PF14_0322, Queuine tRNA-ribosyltransferase-like protein in Plasmodium falciparum

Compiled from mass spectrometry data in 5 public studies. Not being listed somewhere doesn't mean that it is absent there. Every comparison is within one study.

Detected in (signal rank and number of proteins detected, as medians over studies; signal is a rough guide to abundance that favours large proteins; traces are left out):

asexual blood stage (Plasmodium falciparum with Homo sapiens); #1500 of 5900 (1 study)
cultured cells; #1600 of 3800 (2 studies, 1200 to 2000)
gametocytes; #1600 of 2400 (1 study)

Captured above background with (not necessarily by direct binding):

streptavidin pull-downs from schizont-stage Plasmodium falciparum NF54 parasites cultured in human erythrocytes; PfSAMS-GFP-BirA pull-down vs wild-type NF54 control pull-down: 2.1x (n=3)